Oryza sativa Os04g0644400 (Os04g0644400 protein)

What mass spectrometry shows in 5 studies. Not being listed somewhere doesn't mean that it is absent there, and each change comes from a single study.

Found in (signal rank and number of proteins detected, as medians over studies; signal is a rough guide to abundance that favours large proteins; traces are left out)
• shoot	rank 540 of 4300 (1 study)
• shoot (Oryza sativa with Rhizoctonia solani)	rank 660 of 4300 (1 study)
• seedling	rank 1100 of 4200 (1 study)
• leaf	rank 700 of 1300 (3 studies, 270 to 4300)

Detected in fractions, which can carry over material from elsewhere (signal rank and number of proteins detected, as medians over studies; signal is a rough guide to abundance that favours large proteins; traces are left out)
• shoot, extracellular vesicles (Oryza sativa with Rhizoctonia solani)	rank 420 of 3300 (1 study)
• shoot, extracellular vesicles	rank 1100 of 3900 (1 study)